# Bos taurus GMPPA GDP-mannose pyrophosphorylase A

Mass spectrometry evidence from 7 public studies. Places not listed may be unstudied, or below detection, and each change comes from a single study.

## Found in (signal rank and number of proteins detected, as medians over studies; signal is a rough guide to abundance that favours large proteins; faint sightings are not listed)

• submandibular gland: rank 300 of 3100 (1 study)
• anterior pituitary: rank 710 of 3800 (1 study)
• granulosa cells: rank 1200 of 4100 (1 study)
• kidney: rank 1700 of 5200 (1 study)
• rumen epithelium: rank 1400 of 3000 (1 study)
• arcuate nucleus: rank 2400 of 4300 (1 study)
• testis: rank 2600 of 4400 (1 study)